Title: Metabolites in spent defined medium from Eggerthella lenta strain cultures (HILIC, positive ion mode)

Eggerthella lenta is a common human gut actinobacterium that does not use sugars. It is thought to gain energy mainly by breaking down arginine, which the arginine deiminase pathway converts to citrulline and then to ornithine, while taking up acetate as a carbon source. Here, culture supernatants were collected after 72 hours of growth to stationary phase in a defined medium (EDM1), with many different isolates combined into one profile.

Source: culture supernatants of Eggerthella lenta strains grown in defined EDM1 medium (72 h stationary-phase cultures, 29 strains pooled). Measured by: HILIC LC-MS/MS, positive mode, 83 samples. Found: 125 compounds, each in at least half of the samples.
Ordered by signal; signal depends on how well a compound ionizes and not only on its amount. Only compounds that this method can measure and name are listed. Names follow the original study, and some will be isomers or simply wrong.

  Leucine
  Ornithine
  Proline
  Citrulline
  Isoleucine
  Threonine
  Tryptophan
  Valine
  Methionine
  Lysine
  Phenylalanine
  Histidine
  Serine
  3-Methylthiopropylamine
  N-Acetylornithine
  4-Guanidinobutanoic acid
  5-Aminopentanoic acid
  Arginine
  Cystine
  Dimethylarginine
  Nicotinamide riboside
  Methylguanidine
  Alanine
  Histamine
  N-Monomethylarginine
  Glutamic acid
  Urea
  Betaine
  N-Acetyltryptophan
  Hypoxanthine
  Inosine
  Glycine
  N6-Acetyllysine
  Tryptamine
  Methionine sulfoxide
  Cyclohexylamine
  4-Amino-1-butanol
  Phenylethylamine
  N-Acetylhistidine
  Maltitol
  Homocitrulline
  Guanine
  1,2-Dimethylimidazole
  Deoxyinosine
  2-Aminobutyric acid or 3-Aminobutyric acid or 2-Aminoisobutyric acid or 3-Aminoisobutyric acid
  Pro-Arg
  Adenosine
  2-(Diethylamino)ethanol
  Thiamine
  Val-Arg
  Creatinol
  Homoarginine
  o-Tyrosine
  Cytosine
  N5-(1-Iminoethyl)ornithine
  Thymidine
  4,5-Dihydroorotic acid
  Deoxyguanosine
  5-Hydroxytryptophan
  Nicotinamide
  Nicotinic acid
  N-Methylproline
  Glutamine
  N-Acetylphenylalanine
  1-Methylpyrrole
  Imidazoleacetic acid
  Quinoline
  N2-Acetyllysine
  Leu-Arg
  Biotin
  Dimethyl sulfoxide
  Adenine
  Hydroxyproline
  5-Hydroxymethylcytosine
  Phe-Arg
  4-Aminopyridine
  Ile-Arg
  Octopamine
  Tyrosine
  3-Aminopyridine
  Indole-4-carboxaldehyde
  N-Acetylglutamic acid
  Creatinine
  Indoline
  Indole-3-acetic acid
  Cadaverine
  Choline
  Leu-Leu-Arg
  Arg-Phe
  Arg-Leu
  His-Pro
  Phenylacetaldehyde
  Guanosine; detected in 79 of 83
  1-Methylnicotinamide
  4-Aminobenzoic acid
  Indoleacetic acid
  Tyramine or Phenylethanolamine
  N-Acetylleucine
  5'-Methylthioadenosine
  5-Hydroxy-2-methylpyridine
  N6,N6,N6-Trimethyllysine
  Isonicotinamide
  Sucrose
  cis-3-Hydroxyproline
  Phe-Leu; detected in 77 of 83
  N6-Methyllysine
  N-Acetylglutamine
  2'-O-Methylguanosine
  N-Acetylglucosamine; detected in 82 of 83
  Glycerophosphocholine
  Acadesine; detected in 82 of 83
  Urocanic acid
  Pantothenic acid; detected in 82 of 83
  Ile-Ile; detected in 76 of 83
  5-Methylcytidine
  Agmatine; detected in 79 of 83
  Deoxyadenosine; detected in 80 of 83
  UMP; detected in 56 of 83
  2'-Deoxyguanosine 5'-monophosphate; detected in 82 of 83
  S-Succinylcysteine
  Cyclo(Leu-Pro); detected in 80 of 83
  Arginine methyl ester; detected in 65 of 83
  7-Methylguanosine; detected in 55 of 83
  4-Hydroxy-6-methyl-2-pyrone; detected in 73 of 83
  S-Adenosylmethionine; detected in 52 of 83

Ornithine and citrulline rank among the strongest signals, while arginine is far lower, which fits arginine catabolism through the arginine deiminase pathway. Much of the rest of the list is amino acids, which are likely leftover from the medium rather than bacterial products. N-acetylornithine and 4-guanidinobutanoic acid are also prominent, both related to arginine and ornithine metabolism. The 83 replicates are repeat cultures drawn from 29 strains.